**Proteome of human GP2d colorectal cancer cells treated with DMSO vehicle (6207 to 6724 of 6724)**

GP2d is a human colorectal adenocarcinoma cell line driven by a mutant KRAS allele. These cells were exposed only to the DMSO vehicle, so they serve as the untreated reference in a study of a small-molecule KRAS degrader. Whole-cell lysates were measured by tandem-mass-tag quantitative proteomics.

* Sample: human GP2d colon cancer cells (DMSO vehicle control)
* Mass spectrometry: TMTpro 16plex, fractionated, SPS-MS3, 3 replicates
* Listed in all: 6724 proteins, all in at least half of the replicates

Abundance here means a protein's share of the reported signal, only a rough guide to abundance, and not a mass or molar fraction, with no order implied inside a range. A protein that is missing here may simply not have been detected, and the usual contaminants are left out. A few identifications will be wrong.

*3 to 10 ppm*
Gene	Protein
AMMECR1	Nuclear protein AMMECR1
ARHGEF5/ARHGEF35	Rho guanine nucleotide exchange factor 5
ATXN7	Ataxin-7
BCL9L	B-cell CLL/lymphoma 9-like protein
BMP1/TLL2	Bone morphogenetic protein 1
BOLA1	BolA-like protein 1
CCNE1	G1/S-specific cyclin-E1
CELSR1	Cadherin EGF LAG seven-pass G-type receptor 1
CIBAR1	CBY1-interacting BAR domain-containing protein 1
CLCN7	H(+)/Cl(-) exchange transporter 7
CTNNAL1	Alpha-catulin
DALRD3	DALR anticodon-binding domain-containing protein 3
DMAC2	Distal membrane-arm assembly complex protein 2
FLCN	Folliculin
GBP3	Guanylate-binding protein 3
GEMIN8	Gem-associated protein 8
GLS2	Glutaminase liver isoform, mitochondrial
GPRC5C	G-protein coupled receptor family C group 5 member C
GPSM1	G-protein-signaling modulator 1
HASPIN	Serine/threonine-protein kinase haspin
HENMT1	Small RNA 2'-O-methyltransferase
HEXIM2	Protein HEXIM2
IFT80	Intraflagellar transport protein 80 homolog
KCMF1	E3 ubiquitin-protein ligase KCMF1
KRTCAP3	Keratinocyte-associated protein 3
LATS1	Serine/threonine-protein kinase LATS1
LMO7	LIM domain 7
MARF1	Meiosis regulator and mRNA stability factor 1
MCL1	Induced myeloid leukemia cell differentiation protein Mcl-1
MCRIP2	MAPK regulated corepressor interacting protein 2
METAP2	Methionine aminopeptidase 2
MPRIP	Myosin phosphatase Rho-interacting protein
NR2C2	Nuclear receptor subfamily 2 group C member 2
OGFOD3	2-oxoglutarate and iron-dependent oxygenase domain-containing protein 3
ORC1	Origin recognition complex subunit 1
OSBPL10	Oxysterol-binding protein-related protein 10
PBLD	Phenazine biosynthesis-like domain-containing protein
PPP1R3D	Protein phosphatase 1 regulatory subunit 3D
PRDM10	PR domain zinc finger protein 10
PRR12	Proline-rich protein 12
RCBTB1	RCC1 and BTB domain-containing protein 1
RNF41	E3 ubiquitin-protein ligase NRDP1
SIRT2	NAD-dependent protein deacetylase sirtuin-2
SLC30A9	Proton-coupled zinc antiporter SLC30A9, mitochondrial
SNX14	Sorting nexin-14
STRADA	STE20-related kinase adapter protein alpha
SUMF1	Formylglycine-generating enzyme
TC2N	Tandem C2 domains nuclear protein
THAP4	Peroxynitrite isomerase THAP4
TIMM10B	Mitochondrial import inner membrane translocase subunit Tim10 B
TMEM208	Transmembrane protein 208
TNFRSF12A	Tumor necrosis factor receptor superfamily member 12A
UBE2Q1	Ubiquitin-conjugating enzyme E2 Q1
USP46	Ubiquitin carboxyl-terminal hydrolase 46

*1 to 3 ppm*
Symbol	Protein
A8MVM7	Putative uncharacterized protein ENSP00000382790
ABCA12	Glucosylceramide transporter ABCA12
ABL2	Tyrosine-protein kinase ABL2
ACAD10	Acyl-CoA dehydrogenase family member 10
ADAT3	Probable inactive tRNA-specific adenosine deaminase-like protein 3
ADCY6	Adenylate cyclase type 6
ADGRA3	Adhesion G protein-coupled receptor A3
ADNP2	Activity-dependent neuroprotector homeobox protein 2
AFF1	AF4/FMR2 family member 1
AGFG2	Arf-GAP domain and FG repeat-containing protein 2
ALG13	UDP-N-acetylglucosamine transferase subunit ALG13
ALKBH2	DNA oxidative demethylase ALKBH2
ALS2CL	ALS2 C-terminal-like protein
AMFR	E3 ubiquitin-protein ligase AMFR
AMMECR1L	AMMECR1-like protein
ANKIB1	Ankyrin repeat and IBR domain-containing protein 1
ANKRD40	Ankyrin repeat domain-containing protein 40
ANKS1A	Ankyrin repeat and SAM domain-containing protein 1A
AP1S2	AP-1 complex subunit sigma-2
AP4M1	AP-4 complex subunit mu-1
APBA3	Amyloid-beta A4 precursor protein-binding family A member 3
ARHGAP19	Rho GTPase-activating protein 19
ARHGAP21	Rho GTPase-activating protein 21
ARHGAP39	Rho GTPase-activating protein 39
ASDURF	ASNSD1 upstream open reading frame protein
ASPM	Abnormal spindle-like microcephaly-associated protein
ATF2	Cyclic AMP-dependent transcription factor ATF-2
ATP13A2	Polyamine-transporting ATPase 13A2
ATXN1	Ataxin-1
ATXN1L	Ataxin-1-like
AUTS2	Autism susceptibility gene 2 protein
B3GNT8	UDP-GlcNAc:betaGal beta-1,3-N-acetylglucosaminyltransferase 8
B4GALNT3	Beta-1,4-N-acetylgalactosaminyltransferase 3
BCL11B	B-cell lymphoma/leukemia 11B
BLOC1S3	Biogenesis of lysosome-related organelles complex 1 subunit 3
BLOC1S4	Biogenesis of lysosome-related organelles complex 1 subunit 4
BLZF1	Golgin-45
BMPR1A/BMPR1B	Bone morphogenetic protein receptor type-1A
BRCA1	Breast cancer type 1 susceptibility protein
BRF1	Transcription factor IIIB 90 kDa subunit
BUB1	Mitotic checkpoint serine/threonine-protein kinase BUB1
C2orf72	Uncharacterized protein C2orf72
CA12	Carbonic anhydrase 12
CA9	Carbonic anhydrase 9
CABLES2	CDK5 and ABL1 enzyme substrate 2
CADPS2	Calcium-dependent secretion activator 2
CBFB	Core-binding factor subunit beta
CBLL1	E3 ubiquitin-protein ligase Hakai
CCDC158	Coiled-coil domain-containing protein 158
CCDC59	Thyroid transcription factor 1-associated protein 26
CCNF	Cyclin-F
CD320	CD320 antigen
CD99	CD99 antigen
CDC27	Cell division cycle protein 27 homolog
CENPS	Centromere protein S
CHCHD7	Coiled-coil-helix-coiled-coil-helix domain-containing protein 7
CHD4	Chromodomain-helicase-DNA-binding protein 4
CLPTM1L	Lipid scramblase CLPTM1L
CNKSR1	Connector enhancer of kinase suppressor of ras 1
CNNM2	Metal transporter CNNM2
CNPY2	Protein canopy homolog 2
COMTD1	Catechol O-methyltransferase domain-containing protein 1
COPRS	Coordinator of PRMT5 and differentiation stimulator
CRACD	Capping protein-inhibiting regulator of actin dynamics
CRY1	Cryptochrome-1
CSNK1D	Casein kinase I isoform delta
CTDNEP1	CTD nuclear envelope phosphatase 1
CTIF	CBP80/20-dependent translation initiation factor
CUX1	Homeobox protein cut-like 1
CWF19L2	CWF19-like protein 2
CYBA	Cytochrome b-245 light chain
CYP1B1	Cytochrome P450 1B1
DBF4	Protein DBF4 homolog A
DCLK2	Serine/threonine-protein kinase DCLK2
DDX19A	ATP-dependent RNA helicase DDX19A
DEF6	Differentially expressed in FDCP 6 homolog
DERPC	Decreased expression in renal and prostate cancer protein
DHDDS	Dehydrodolichyl diphosphate synthase complex subunit DHDDS
DPH7	Diphthine methyltransferase
DVL2	Segment polarity protein dishevelled homolog DVL-2
DVL3	Segment polarity protein dishevelled homolog DVL-3
E2F6	Transcription factor E2F6
EEF1AKMT2	EEF1A lysine methyltransferase 2
EEIG2	EEIG family member 2
EFCAB14	EF-hand calcium-binding domain-containing protein 14
EIF4EBP2	Eukaryotic translation initiation factor 4E-binding protein 2
EML3	Echinoderm microtubule-associated protein-like 3
ERCC6	DNA excision repair protein ERCC-6
ESCO1	N-acetyltransferase ESCO1
ESRRA	Steroid hormone receptor ERR1
ETS2	Protein C-ets-2
EURL	Protein EURL homolog
EXT2	Exostosin-2
FAM171A1	Protein FAM171A1
FAM174A	Membrane protein FAM174A
FAM241A	Uncharacterized protein FAM241A
FAM89A	Protein FAM89A
FAN1	Fanconi-associated nuclease 1
FBH1	F-box DNA helicase 1
FBXO30	F-box only protein 30
FBXW11/BTRC	F-box/WD repeat-containing protein 11
FCF1	rRNA-processing protein FCF1 homolog
FIS1	Mitochondrial fission 1 protein
FMN1	Formin-1
FMO3	Flavin-containing monooxygenase 3
FOXO3	Forkhead box protein O3
FOXRED2	FAD-dependent oxidoreductase domain-containing protein 2
FTL	Ferritin light chain
GABPB2	GA-binding protein subunit beta-2
GMPR	GMP reductase 1
GOLGA1	Golgin subfamily A member 1
GOLT1B	Vesicle transport protein GOT1B
GOSR2	Golgi SNAP receptor complex member 2
GPATCH1	G patch domain-containing protein 1
GPBP1	Vasculin
GPS1	COP9 signalosome complex subunit 1
GSKIP	GSK3B-interacting protein
GYG2	Glycogenin-2
H1-2	Histone H1.2
HDAC7	Histone deacetylase 7
HEATR6	HEAT repeat-containing protein 6
HRAS	GTPase HRas
IBTK	Inhibitor of Bruton tyrosine kinase
IFT172	Intraflagellar transport protein 172 homolog
IFT52	Intraflagellar transport protein 52 homolog
IGLL5/IGLC3/IGLC2/…	Immunoglobulin lambda-like polypeptide 5
ING1	Inhibitor of growth protein 1
INO80E	INO80 complex subunit E
INTS2	Integrator complex subunit 2
IRAK2	Interleukin-1 receptor-associated kinase-like 2
ITSN1	Intersectin-1
JMJD4	2-oxoglutarate and iron-dependent oxygenase JMJD4
JUNB	Transcription factor JunB
JUND	Transcription factor JunD
KDELR3	ER lumen protein-retaining receptor 3
KDM5B	Lysine-specific demethylase 5B
KIAA1549	UPF0606 protein KIAA1549
KLHL7	Kelch-like protein 7
KMT2C	Histone-lysine N-methyltransferase 2C
LCN15	Lipocalin-15
LIAS	Lipoyl synthase, mitochondrial
LIN37	Protein lin-37 homolog
LIPE	Hormone-sensitive lipase
LRRC14	Leucine-rich repeat-containing protein 14
MAN2A2	Alpha-mannosidase 2x
MAP3K4	Mitogen-activated protein kinase kinase kinase 4
MAPT	Microtubule-associated protein tau
MARCHF6	E3 ubiquitin-protein ligase MARCHF6
MCM10	Protein MCM10 homolog
ME3	NADP-dependent malic enzyme, mitochondrial
MED27	Mediator of RNA polymerase II transcription subunit 27
MEX3C/MEX3B	RNA-binding E3 ubiquitin-protein ligase MEX3C
MFF	Mitochondrial fission factor
MFHAS1	Malignant fibrous histiocytoma-amplified sequence 1
MFSD2A	Sodium-dependent lysophosphatidylcholine symporter 1
MFSD5	Molybdate-anion transporter
MIEF1	Mitochondrial dynamics protein MIEF1
MIEN1	Migration and invasion enhancer 1
MIF4GD	MIF4G domain-containing protein
MOSPD2	Motile sperm domain-containing protein 2
MRFAP1	MORF4 family-associated protein 1
MSL3/MSL3B	MSL complex subunit 3
MT-CO1	Cytochrome c oxidase subunit 1
MTARC1	Mitochondrial amidoxime-reducing component 1
MTFR1L	Mitochondrial fission regulator 1-like
MTMR2	Phosphatidylinositol-3,5-bisphosphate 3-phosphatase MTMR2
MTMR3	Phosphatidylinositol-3,5-bisphosphate 3-phosphatase MTMR3
MTRF1	Peptide chain release factor 1, mitochondrial
MYSM1	Deubiquitinase MYSM1
MZT2A	Mitotic-spindle organizing protein 2A
NAA80	N-alpha-acetyltransferase 80
NACC2	Nucleus accumbens-associated protein 2
NDOR1	NADPH-dependent diflavin oxidoreductase 1
NDUFAF8	NADH dehydrogenase [ubiquinone] 1 alpha subcomplex assembly factor 8
NDUFB10	NADH dehydrogenase [ubiquinone] 1 beta subcomplex subunit 10
NECTIN3	Nectin-3
NFIX	Nuclear factor 1 X-type
NFKBIE	NF-kappa-B inhibitor epsilon
NOL12	Nucleolar protein 12
NOMO2	BOS complex subunit NOMO2
NPRL2	GATOR1 complex protein NPRL2
NSMCE1	Non-structural maintenance of chromosomes element 1 homolog
NSMCE2	E3 SUMO-protein ligase NSE2
NUDT14	Uridine diphosphate glucose pyrophosphatase NUDT14
NUDT18	8-oxo-dGDP phosphatase NUDT18
NUDT8	Mitochondrial coenzyme A diphosphatase NUDT8
OGFOD2	2-oxoglutarate and iron-dependent oxygenase domain-containing protein 2
OPA1	Dynamin-like GTPase OPA1, mitochondrial
OS9	Protein OS-9
PAK6	Serine/threonine-protein kinase PAK 6
PARP9	Protein mono-ADP-ribosyltransferase PARP9
PCNT	Pericentrin
PDCD7	Programmed cell death protein 7
PDS5B	Sister chromatid cohesion protein PDS5 homolog B
PET117	Protein PET117 homolog, mitochondrial
PEX19	Peroxisomal biogenesis factor 19
PEX7	Peroxisomal targeting signal 2 receptor
PIGQ	Phosphatidylinositol N-acetylglucosaminyltransferase subunit Q
PIMREG	Protein PIMREG
PIP5K1B	Phosphatidylinositol 4-phosphate 5-kinase type-1 beta
PITPNC1	Cytoplasmic phosphatidylinositol transfer protein 1
PITPNM1	Membrane-associated phosphatidylinositol transfer protein 1
PLCB4	1-phosphatidylinositol 4,5-bisphosphate phosphodiesterase beta-4
PLEKHG4	Puratrophin-1
PLEKHH3	Pleckstrin homology domain-containing family H member 3
PLEKHO2	Pleckstrin homology domain-containing family O member 2
PLLP	Plasmolipin
PLPP1	Phospholipid phosphatase 1
POLR2D	DNA-directed RNA polymerase II subunit RPB4
POM121C	Nuclear envelope pore membrane protein POM 121C
PPARG	Peroxisome proliferator-activated receptor gamma
PPFIA3	Liprin-alpha-3
PPP2R2D	Serine/threonine-protein phosphatase 2A 55 kDa regulatory subunit B delta isoform
PRAG1	Inactive tyrosine-protein kinase PRAG1
PRDM15	PR domain zinc finger protein 15
PRICKLE3	Prickle planar cell polarity protein 3
PRKD3	Serine/threonine-protein kinase D3
PTBP1	Polypyrimidine tract-binding protein 1
PYGO2	Pygopus homolog 2
RABIF	Guanine nucleotide exchange factor MSS4
RAD17	Cell cycle checkpoint protein RAD17
RAD54B	DNA repair and recombination protein RAD54B
RAD9A	Cell cycle checkpoint control protein RAD9A
RAP1B/RAP1BL	Ras-related protein Rap-1b
RASSF7	Ras association domain-containing protein 7
RBBP8NL	RBBP8 N-terminal-like protein
RBFA	Putative ribosome-binding factor A, mitochondrial
RCN3	Reticulocalbin-3
REEP6	Receptor expression-enhancing protein 6
REXO1	RNA exonuclease 1 homolog
RGL2	Ral guanine nucleotide dissociation stimulator-like 2
RGMB	Repulsive guidance molecule B
RHBDD3	Rhomboid domain-containing protein 3
RIC8B	Chaperone Ric-8B
RNF145	RING finger protein 145
RNF167	E3 ubiquitin-protein ligase RNF167
RNF34	E3 ubiquitin-protein ligase RNF34
RTN4	Reticulon
RUBCNL	Protein associated with UVRAG as autophagy enhancer
RXRA	Retinoic acid receptor RXR-alpha
RXYLT1	Ribitol-5-phosphate xylosyltransferase 1
RYR1	Ryanodine receptor 1
SASS6	Spindle assembly abnormal protein 6 homolog
SAYSD1	SAYSvFN domain-containing protein 1
SCYL3	Protein-associating with the carboxyl-terminal domain of ezrin
SECISBP2	Selenocysteine insertion sequence-binding protein 2
SELENOK	Selenoprotein K
SELENOO	Protein adenylyltransferase SelO, mitochondrial
SEMA4D	Semaphorin-4D
SEPHS2	Selenide, water dikinase 2
SERGEF	Secretion-regulating guanine nucleotide exchange factor
SGO2	Shugoshin 2
SGPP1	Sphingosine-1-phosphate phosphatase 1
SH2B1	SH2B adapter protein 1
SH3BP5L	SH3 domain-binding protein 5-like
SH3PXD2B	SH3 and PX domain-containing protein 2B
SHB	SH2 domain-containing adapter protein B
SKA2	Spindle and kinetochore-associated protein 2
SLC12A6	Solute carrier family 12 member 6
SLC1A4	Neutral amino acid transporter A
SLC27A3	Long-chain fatty acid transport protein 3
SLC37A4	Glucose-6-phosphate exchanger SLC37A4
SLC39A4	Zinc transporter ZIP4
SLC39A7	Zinc transporter SLC39A7
SLC39A8	Metal cation symporter ZIP8
SLC41A3	Solute carrier family 41 member 3
SLC9A6	Sodium/hydrogen exchanger
SLC9A7	Sodium/hydrogen exchanger 7
SLCO4A1	Solute carrier organic anion transporter family member 4A1
SMAD5	Mothers against decapentaplegic homolog 5
SMG5	Nonsense-mediated mRNA decay factor SMG5
SMPD2	Sphingomyelin phosphodiesterase 2
SMURF1/SMURF2	E3 ubiquitin-protein ligase SMURF1
SNAP47	Synaptosomal-associated protein 47
SNX29	Sorting nexin-29
SNX33	Sorting nexin-33
SOWAHB	Ankyrin repeat domain-containing protein SOWAHB
SOWAHD	Ankyrin repeat domain-containing protein SOWAHD
SP100	Nuclear autoantigen Sp-100
SPDL1	Protein Spindly
SPRED1	Sprouty-related, EVH1 domain-containing protein 1
SPTBN4	Spectrin beta chain, non-erythrocytic 4
SRR	Serine racemase
STIL	SCL-interrupting locus protein
STK17B	Serine/threonine-protein kinase 17B
STN1	CST complex subunit STN1
SUN1	Sad1 and UNC84 domain containing 1
SUPT7L	STAGA complex 65 subunit gamma
SYBU/SNPH	Syntabulin
SYNJ1	Synaptojanin-1
SYPL1	Synaptophysin like 1
TAB2	TGF-beta-activated kinase 1 and MAP3K7-binding protein 2
TAF11	Transcription initiation factor TFIID subunit 11
TAF5L	TAF5-like RNA polymerase II p300/CBP-associated factor-associated factor 65 kDa subunit 5L
TAPT1	Transmembrane anterior posterior transformation protein 1 homolog
TBC1D22A	TBC1 domain family member 22A
TBC1D2B	TBC1 domain family member 2B
TBC1D8	TBC1 domain family member 8
TBCK	TBC domain-containing protein kinase-like protein
TBL1X/TBL1Y	F-box-like/WD repeat-containing protein TBL1X
TCEAL3/TCEAL6	Transcription elongation factor A protein-like 3
TENT5A	Terminal nucleotidyltransferase 5A
TIMP1	Metalloproteinase inhibitor 1
TIPIN	TIMELESS-interacting protein
TJAP1	Tight junction-associated protein 1
TMEM126A	Transmembrane protein 126A
TMEM128	Transmembrane protein 128
TMEM167B	Protein kish-B
TMEM181	Transmembrane protein 181
TMEM256	Transmembrane protein 256
TMUB1	Transmembrane and ubiquitin-like domain-containing protein 1
TPD52	Tumor protein D52
TRADD	Tumor necrosis factor receptor type 1-associated DEATH domain protein
TRAPPC6A	Trafficking protein particle complex subunit 6A
TRIM15	E3 ubiquitin-protein ligase TRIM15
TRIM21	E3 ubiquitin-protein ligase TRIM21
TRIM36	E3 ubiquitin-protein ligase TRIM36
TRPT1	tRNA 2'-phosphotransferase 1
TTF1	Transcription termination factor 1
TUBGCP6	Gamma-tubulin complex component 6
TULP3	Tubby-related protein 3
TYRO3	Tyrosine-protein kinase receptor TYRO3
UBASH3B	Ubiquitin-associated and SH3 domain-containing protein B
UBE2Q2	Ubiquitin-conjugating enzyme E2 Q2
UBL7	Ubiquitin-like protein 7
UCHL5	Ubiquitin carboxyl-terminal hydrolase isozyme L5
ULK3	Serine/threonine-protein kinase ULK3
UNG	Uracil-DNA glycosylase
USF2	Upstream stimulatory factor 2
USP32/USP6	Ubiquitin carboxyl-terminal hydrolase 32
USP37	Ubiquitin carboxyl-terminal hydrolase 37
USP43	Ubiquitin carboxyl-terminal hydrolase 43
VMP1	Vacuole membrane protein 1
YIF1B	Protein YIF1B
ZBED1	E3 SUMO-protein ligase ZBED1
ZBED3	Zinc finger BED domain-containing protein 3
ZBED5	Zinc finger BED domain-containing protein 5
ZBTB11	Zinc finger and BTB domain-containing protein 11
ZBTB40	Zinc finger and BTB domain-containing protein 40
ZDHHC17	Palmitoyltransferase ZDHHC17
ZFAND6	AN1-type zinc finger protein 6
ZFYVE9	Zinc finger FYVE domain-containing protein 9
ZNF407	Zinc finger protein 407
ZNF503	Zinc finger protein 503
ZNF518A	Zinc finger protein 518A
ZNF57	Zinc finger protein 57
ZNF580	Zinc finger protein 580
ZNF581	Zinc finger protein 581
ZNF629	Zinc finger protein 629
ZNF691	Zinc finger protein 691
ZSCAN29	Zinc finger and SCAN domain-containing protein 29

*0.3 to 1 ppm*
Gene name	Protein
ABCC10	ATP-binding cassette sub-family C member 10
ANTKMT	Adenine nucleotide translocase lysine N-methyltransferase
ARHGEF17	Rho guanine nucleotide exchange factor 17
ARHGEF39	Rho guanine nucleotide exchange factor 39
BCAS3	BCAS3 microtubule associated cell migration factor
BRPF3	Bromodomain and PHD finger-containing protein 3
BRWD1	Bromodomain and WD repeat-containing protein 1
BTN3A3/BTN3A1	Butyrophilin subfamily 3 member A3
C7orf25	UPF0415 protein C7orf25
CALCOCO2	Calcium-binding and coiled-coil domain-containing protein 2
CARD10	Caspase recruitment domain-containing protein 10
CCDC120	Coiled-coil domain-containing protein 120
CDK18	Cyclin-dependent kinase 18
CDKN1B	Cyclin-dependent kinase inhibitor 1B
CHD3	Chromodomain-helicase-DNA-binding protein 3
CMC4	Cx9C motif-containing protein 4
CRACR2B	EF-hand calcium-binding domain-containing protein 4A
CSNK1E	Casein kinase I isoform epsilon
CYB5B	Cytochrome b5 type B
DENND1A	DENN domain-containing protein 1A
DGKD/DGKH	Diacylglycerol kinase delta
DMTN	Dematin
DNMT3A	DNA (cytosine-5)-methyltransferase 3A
DUSP9	Dual specificity protein phosphatase 9
ENTPD7	Ectonucleoside triphosphate diphosphohydrolase 7
EXPH5	Exophilin-5
FAM117B	Protein FAM117B
FAM204A	Protein FAM204A
FCHSD2	F-BAR and double SH3 domains protein 2
FHIP2B	FHF complex subunit HOOK-interacting protein 2B
FMR1	Fragile X messenger ribonucleoprotein 1
FOXJ3	Forkhead box protein J3
GAS2L3	GAS2-like protein 3
GATM	Glycine amidinotransferase, mitochondrial
GBP1	Guanylate-binding protein 1
GLYCTK	Glycerate kinase
HCFC1	Host cell factor 1
IL27RA	Interleukin-27 receptor subunit alpha
IQSEC2	IQ motif and SEC7 domain-containing protein 2
KDM3A	Lysine-specific demethylase 3A
KLHL25	Kelch-like protein 25
KLKB1	Plasma kallikrein
LMTK2	Serine/threonine-protein kinase LMTK2
MACROD2	ADP-ribose glycohydrolase MACROD2
MED19	Mediator of RNA polymerase II transcription subunit 19
MFGE8	Lactadherin
MITD1	MIT domain-containing protein 1
MMACHC	Cyanocobalamin reductase / alkylcobalamin dealkylase
MMADHC	Cobalamin trafficking protein CblD
MRFAP1L2	MORF4 family associated protein 1 like 2
NECTIN4	Nectin-4
NEK2	Serine/threonine-protein kinase Nek2
NKAPD1	Uncharacterized protein NKAPD1
PCYOX1L	Prenylcysteine oxidase 1-like
PDE4D	3',5'-cyclic-AMP phosphodiesterase 4D
PHLDB3	Pleckstrin homology-like domain family B member 3
PLAUR	Urokinase plasminogen activator surface receptor
POMT1	Protein O-mannosyl-transferase 1
PRKAB2	5'-AMP-activated protein kinase subunit beta-2
PRODH	Proline dehydrogenase 1, mitochondrial
PTPDC1	Protein tyrosine phosphatase domain-containing protein 1
PUF60	Poly(U)-binding-splicing factor PUF60
RAPGEF1	Rap guanine nucleotide exchange factor 1
RBBP9	Serine hydrolase RBBP9
RBMS2/RBMS1	RNA-binding motif, single-stranded-interacting protein 2
RC3H1	Roquin-1
RNF115	E3 ubiquitin-protein ligase RNF115
SCLT1	Sodium channel and clathrin linker 1
SIMC1	SUMO-interacting motif-containing protein 1
SLC25A36	Solute carrier family 25 member 36
SNX16	Sorting nexin-16
SPA17	Sperm surface protein Sp17
SSNA1	Microtubule nucleation factor SSNA1
TIMM9	Mitochondrial import inner membrane translocase subunit Tim9
TK2	Thymidine kinase 2, mitochondrial
TNRC6A	Trinucleotide repeat-containing gene 6A protein
TRIM7	E3 ubiquitin-protein ligase TRIM7
TSC22D4	TSC22 domain family protein 4
TSEN2	tRNA-splicing endonuclease subunit Sen2
TSPAN14	Tetraspanin-14
TTYH3	Protein tweety homolog 3
USP30	Ubiquitin carboxyl-terminal hydrolase 30
ZFYVE27	Protrudin
ZMYM6	Zinc finger MYM-type protein 6
ZNF106	Zinc finger protein 106
ZNF292	Zinc finger protein 292
ZNF48	Zinc finger protein 48
ZNF532	Zinc finger protein 532

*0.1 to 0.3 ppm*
Gene name	Name
AZI2	5-azacytidine-induced protein 2
CEP95	Centrosomal protein of 95 kDa
FBXO9	F-box only protein 9
FOXM1	Forkhead box protein M1
HSP90AA4P	Putative heat shock protein HSP 90-alpha A4
KLC1	Kinesin light chain 1
LIPT1	Lipoyl amidotransferase LIPT1, mitochondrial
MED7	Mediator of RNA polymerase II transcription subunit 7
MLLT6	Protein AF-17
RBAK	RB-associated KRAB zinc finger protein
RCOR3	REST corepressor 3
RMI2	RecQ-mediated genome instability protein 2
RNF6	E3 ubiquitin-protein ligase RNF6
RTN3	Reticulon-3
SMYD4	Protein-lysine N-methyltransferase SMYD4
TBC1D10A	TBC1 domain family member 10A
TCHP	Trichoplein keratin filament-binding protein
WWP2	NEDD4-like E3 ubiquitin-protein ligase WWP2
ZNF276	Zinc finger protein 276
ZRSR2/ZRSR2P1	U2 small nuclear ribonucleoprotein auxiliary factor 35 kDa subunit-related protein 2
ZSCAN25	Zinc finger and SCAN domain-containing protein 25
ZUP1	Zinc finger-containing ubiquitin peptidase 1

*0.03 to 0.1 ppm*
Gene	Protein
TBC1D31	TBC1 domain family member 31
TMEM222	Transmembrane protein 222
ZNF618	Zinc finger protein 618